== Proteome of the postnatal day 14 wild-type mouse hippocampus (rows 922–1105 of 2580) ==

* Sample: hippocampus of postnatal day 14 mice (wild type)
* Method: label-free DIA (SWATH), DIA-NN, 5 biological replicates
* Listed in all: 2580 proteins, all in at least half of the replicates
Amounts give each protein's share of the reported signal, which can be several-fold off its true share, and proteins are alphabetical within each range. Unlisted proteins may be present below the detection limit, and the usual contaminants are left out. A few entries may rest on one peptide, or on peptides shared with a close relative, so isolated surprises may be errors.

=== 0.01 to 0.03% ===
Abce1 (ATP-binding cassette sub-family E member 1) [P61222]; Abhd12 (Lysophosphatidylserine lipase ABHD12) [Q99LR1]; Acad9 (Complex I assembly factor ACAD9, mitochondrial) [Q8JZN5]; Acadm (Medium-chain specific acyl-CoA dehydrogenase, mitochondrial) [P45952]; Acot1 (Acyl-coenzyme A thioesterase 1) [O55137]; Acot13 (Acyl-coenzyme A thioesterase 13) [Q9CQR4]; Actn4 (Alpha-actinin-4) [P57780]; Actr3b (Actin-related protein 3B) [Q641P0]; Adap1 (ArfGAP with dual PH domains 1) [E9PY16]; Adss2 (Adenylosuccinate synthetase isozyme 2) [P46664]; Agk (Acylglycerol kinase, mitochondrial) [Q9ESW4].
Aprt (Adenine phosphoribosyltransferase) [P08030]; Arhgap1 (Rho GTPase-activating protein 1) [Q5FWK3]; Arhgef2 (Rho guanine nucleotide exchange factor 2) [Q60875]; Arhgef7 (Rho guanine nucleotide exchange factor 7) [Q9ES28]; Arrb1 (Beta-arrestin-1) [Q8BWG8]; Atad1 (Outer mitochondrial transmembrane helix translocase) [Q9D5T0]; Atic (Bifunctional purine biosynthesis protein ATIC) [Q9CWJ9]; Atp2b3 (Calcium-transporting ATPase) [Q0VF55]; Atp8a1 (Phospholipid-transporting ATPase IA) [P70704]; Atxn10 (Ataxin-10) [P28658]; Bcat1 (Branched-chain-amino-acid aminotransferase, cytosolic) [P24288].
Bpnt1 (3'(2'),5'-bisphosphate nucleotidase 1) [Q9Z0S1]; Ca2 (Carbonic anhydrase 2) [P00920]; Calb1 (Calbindin) [P12658]; Calu (Calumenin) [O35887]; Capza1 (F-actin-capping protein subunit alpha-1) [P47753]; Cdipt (CDP-diacylglycerol--inositol 3-phosphatidyltransferase) [Q8VDP6]; Chchd2 (Coiled-coil-helix-coiled-coil-helix domain-containing protein 2) [Q9D1L0]; Cirbp (Cold-inducible RNA-binding protein) [P60824]; Ckap4 (Cytoskeleton-associated protein 4) [Q8BMK4]; Clasp2 (CLIP-associating protein 2) [Q8BRT1]; Clu (Clusterin) [Q06890].
Cnbp (CCHC-type zinc finger nucleic acid binding protein) [P53996]; Copa (Coatomer subunit alpha) [Q8CIE6]; Copb2 (Coatomer subunit beta') [O55029]; Cspg5 (Chondroitin sulfate proteoglycan 5) [Q71M36]; Ctbp1 (C-terminal-binding protein 1) [O88712]; Cyria (CYFIP-related Rac1 interactor A) [Q8BHZ0]; Dbnl (Drebrin-like protein) [Q62418]; Ddb1 (DNA damage-binding protein 1) [Q3U1J4]; Dlg3 (Disks large homolog 3) [P70175]; Dnaja2 (DnaJ homolog subfamily A member 2) [Q9QYJ0]; Dnpep (Aspartyl aminopeptidase) [Q9Z2W0].
Eif2s2 (Eukaryotic translation initiation factor 2 subunit 2) [Q99L45]; Eif2s3x (Eukaryotic translation initiation factor 2 subunit 3, X-linked) [Q9Z0N1]; Eif3a (Eukaryotic translation initiation factor 3 subunit A) [P23116]; Eif3g (Eukaryotic translation initiation factor 3 subunit G) [Q9Z1D1]; Eif3l (Eukaryotic translation initiation factor 3 subunit L) [Q8QZY1]; Eif4a3 (Eukaryotic initiation factor 4A-III) [Q91VC3]; Eif4g1 (Eukaryotic translation initiation factor 4 gamma 1) [Q6NZJ6]; Elavl2 (ELAV-like protein 2) [Q60899]; Elavl3 (ELAV-like protein 3) [Q60900]; Eloc (Elongin-C) [P83940]; Epha4 (Ephrin type-A receptor 4) [Q03137].
Farsb (Phenylalanine--tRNA ligase beta subunit) [Q9WUA2]; Fdps (Farnesyl pyrophosphate synthase) [Q920E5]; Fkbp3 (Peptidyl-prolyl cis-trans isomerase FKBP3) [Q62446]; Flot2 (Flotillin-2) [Q60634]; Gabrg2 (Gamma-aminobutyric acid receptor subunit gamma-2) [P22723]; Ganab (Neutral alpha-glucosidase AB) [Q8BHN3]; Glrx3 (Glutaredoxin-3) [Q9CQM9]; Gmpr (GMP reductase 1) [Q9DCZ1]; Gmps (GMP synthase [glutamine-hydrolyzing]) [Q3THK7]; Gpd1 (Glycerol-3-phosphate dehydrogenase [NAD(+)], cytoplasmic) [P13707]; Gps1 (COP9 signalosome complex subunit 1) [Q99LD4].
Grk2 (Beta-adrenergic receptor kinase 1) [Q99MK8]; Gsdme (Gasdermin-E) [Q9Z2D3]; Gsn (Gelsolin) [P13020]; Gspt1 (Eukaryotic peptide chain release factor GTP-binding subunit ERF3A) [Q8R050]; Gsr (Glutathione reductase, mitochondrial) [P47791]; Guk1 (Guanylate kinase) [Q64520]; H3-5/H3-3a (Histone H3.3C) [P02301]; Hadh (Hydroxyacyl-coenzyme A dehydrogenase, mitochondrial) [Q61425]; Hba (Hemoglobin subunit alpha) [P01942]; Hdgfl3 (Hepatoma-derived growth factor-related protein 3) [Q9JMG7]; Hp1bp3 (Heterochromatin protein 1-binding protein 3) [Q3TEA8].
Hsd17b4 (Peroxisomal multifunctional enzyme type 2) [P51660]; Ide (Insulin-degrading enzyme) [Q9JHR7]; Idh2 (Isocitrate dehydrogenase [NADP], mitochondrial) [P54071]; Idi1 (Isopentenyl-diphosphate Delta-isomerase 1) [P58044]; Impdh2 (Inosine-5'-monophosphate dehydrogenase 2) [P24547]; Inpp4a (Inositol polyphosphate-4-phosphatase type I A) [Q9EPW0]; Ipo5 (Importin-5) [Q8BKC5]; Ipo7 (Importin-7) [Q9EPL8]; Isoc1 (Isochorismatase domain-containing protein 1) [Q91V64]; Ivd (Isovaleryl-CoA dehydrogenase, mitochondrial) [Q9JHI5]; Kif5b (Kinesin-1 heavy chain) [Q61768].
Lgalsl (Galectin-related protein) [Q8VED9]; Lrp1 (Prolow-density lipoprotein receptor-related protein 1) [Q91ZX7]; Macroh2a1 (Core histone macro-H2A.1) [Q9QZQ8]; Mob4 (MOB-like protein phocein) [Q6PEB6]; Mpdu1 (Mannose-P-dolichol utilization defect 1 protein) [Q9R0Q9]; Mthfd1 (C-1-tetrahydrofolate synthase, cytoplasmic) [Q922D8]; Myef2 (Myelin expression factor 2) [Q8C854]; Myh9 (Myosin-9) [Q8VDD5]; Myo18a (Unconventional myosin-XVIIIa) [Q9JMH9]; Nap1l4 (Nucleosome assembly protein 1-like 4) [Q78ZA7]; Ncam2 (Neural cell adhesion molecule 2) [O35136].
Ndufa3 (NADH dehydrogenase [ubiquinone] 1 alpha subcomplex subunit 3) [Q9CQ91]; Ndufa5 (NADH dehydrogenase [ubiquinone] 1 alpha subcomplex subunit 5) [Q9CPP6]; Ndufab1 (Acyl carrier protein, mitochondrial) [Q9CR21]; Ndufb1 (NADH dehydrogenase [ubiquinone] 1 beta subcomplex subunit 1) [P0DN34]; Ndufb7 (NADH dehydrogenase [ubiquinone] 1 beta subcomplex subunit 7) [Q9CR61]; Ndufb8 (NADH dehydrogenase [ubiquinone] 1 beta subcomplex subunit 8, mitochondrial) [Q9D6J5]; Ndufs6 (NADH dehydrogenase [ubiquinone] iron-sulfur protein 6, mitochondrial) [P52503]; Ndufs8 (NADH dehydrogenase [ubiquinone] iron-sulfur protein 8, mitochondrial) [Q8K3J1]; Nono (Non-POU domain-containing octamer-binding protein) [Q99K48]; Nova2 (RNA-binding protein Nova-2) [A0A1W2P872]; Nrcam (Neuronal cell adhesion molecule) [Q810U4].
Nrxn1 (Neurexin-1) [Q9CS84]; Nudc (Nuclear migration protein nudC) [O35685]; Oat (Ornithine aminotransferase, mitochondrial) [P29758]; Ociad2 (OCIA domain-containing protein 2) [Q9D8W7]; Opa1 (Dynamin-like GTPase OPA1, mitochondrial) [P58281]; Pdcd5 (Programmed cell death protein 5) [P56812]; Pdhx (Pyruvate dehydrogenase protein X component, mitochondrial) [Q8BKZ9]; Pdxk (Pyridoxal kinase) [Q8K183]; Pfdn6 (Prefoldin subunit 6) [Q03958]; Phyhip (Phytanoyl-CoA hydroxylase-interacting protein) [Q8K0S0]; Pip4k2a/Pip4k2b (Phosphatidylinositol 5-phosphate 4-kinase type-2 alpha) [O70172].
Pip5k1c (Phosphatidylinositol 4-phosphate 5-kinase type-1 gamma) [O70161]; Ppme1 (Protein phosphatase methylesterase 1) [Q8BVQ5]; Ppp2r5d (Serine/threonine-protein phosphatase 2A 56 kDa regulatory subunit) [Q7TNL5]; Praf2 (PRA1 family protein 2) [Q9JIG8]; Prkaca (cAMP-dependent protein kinase catalytic subunit alpha) [P05132]; Prkcsh (Glucosidase 2 subunit beta) [O08795]; Prmt5 (Protein arginine N-methyltransferase 5) [Q8CIG8]; Prxl2b (Prostamide/prostaglandin F synthase) [Q9DB60]; Psip1 (PC4 and SFRS1-interacting protein) [Q99JF8]; Psmc5 (26S proteasome regulatory subunit 8) [P62196]; Psmd12 (26S proteasome non-ATPase regulatory subunit 12) [Q9D8W5].
Psmd2 (26S proteasome non-ATPase regulatory subunit 2) [Q8VDM4]; Psmd3 (26S proteasome non-ATPase regulatory subunit 3) [P14685]; Psmd8 (26S proteasome non-ATPase regulatory subunit 8) [Q9CX56]; Pspc1 (Paraspeckle component 1) [Q8R326]; Ptn (Pleiotrophin) [P63089]; Qki (KH domain-containing RNA-binding protein QKI) [Q9QYS9]; Rab5a (Ras-related protein Rab-5A) [Q9CQD1]; Rab5b (Ras-related protein Rab-5B) [P61021]; Rac3 (Ras-related C3 botulinum toxin substrate 3) [P60764]; Rap2b (Ras-related protein Rap-2b) [P61226]; Rars1 (Arginine--tRNA ligase, cytoplasmic) [Q9D0I9].
Rhob (Rho-related GTP-binding protein RhoB) [P62746]; Rogdi (Protein rogdi homolog) [Q3TDK6]; Rpl10 (Large ribosomal subunit protein uL16) [Q6ZWV3]; Rpl8 (Large ribosomal subunit protein uL2) [P62918]; Sccpdh (Saccharopine dehydrogenase-like oxidoreductase) [Q8R127]; Scn2a (Sodium channel protein type 2 subunit alpha) [B1AWN6]; Septin6 (Septin-6) [Q9R1T4]; Septin8 (Septin-8) [Q8CHH9]; Shank2 (SH3 and multiple ankyrin repeat domains protein 2) [Q80Z38]; Slc1a4 (Neutral amino acid transporter A) [O35874]; Slc22a23 (Solute carrier family 22 member 23) [Q3UHH2].
Slc25a1 (Tricarboxylate transport protein, mitochondrial) [Q8JZU2]; Snrnp70 (U1 small nuclear ribonucleoprotein 70 kDa) [Q62376]; Snu13 (NHP2-like protein 1) [Q9D0T1]; Snx27 (Sorting nexin-27) [Q3UHD6]; Spr (Sepiapterin reductase) [Q64105]; Srsf2 (Serine/arginine-rich splicing factor 2) [Q62093]; Ssb (Lupus La protein homolog) [P32067]; Ssr4 (Translocon-associated protein subunit delta) [Q62186]; Stx7 (Syntaxin-7) [O70439]; Timm9 (Mitochondrial import inner membrane translocase subunit Tim9) [Q9WV98]; Tln2 (Talin-2) [Q71LX4].
Tmem65 (Transmembrane protein 65) [Q4VAE3]; Tmx2 (Thioredoxin-related transmembrane protein 2) [Q9D710]; Tmx4 (Thioredoxin-related transmembrane protein 4) [Q8C0L0]; Tpd52 (Tumor protein D52) [Q62393]; Tpm4 (Tropomyosin alpha-4 chain) [Q6IRU2]; Tpp2 (Tripeptidyl-peptidase 2) [Q64514]; Trim2 (Tripartite motif-containing protein 2) [Q9ESN6]; Trim28 (Transcription intermediary factor 1-beta) [Q62318]; Trim3 (Tripartite motif-containing protein 3) [Q9R1R2]; Tsn (Translin) [Q62348]; Ube2l3 (Ubiquitin-conjugating enzyme E2 L3) [P68037].
Ubqln2 (Ubiquilin-2) [Q9QZM0]; Ugp2 (UTP--glucose-1-phosphate uridylyltransferase) [Q91ZJ5]; Uso1 (General vesicular transport factor p115) [Q9Z1Z0]; Vbp1 (Prefoldin subunit 3) [P61759]; Wdr7 (WD repeat-containing protein 7) [Q920I9]; Wfs1 (Wolframin) [P56695]; Wipf3 (WAS/WASL-interacting protein family member 3) [P0C7L0]; Yars1 (Tyrosine--tRNA ligase, cytoplasmic) [Q91WQ3].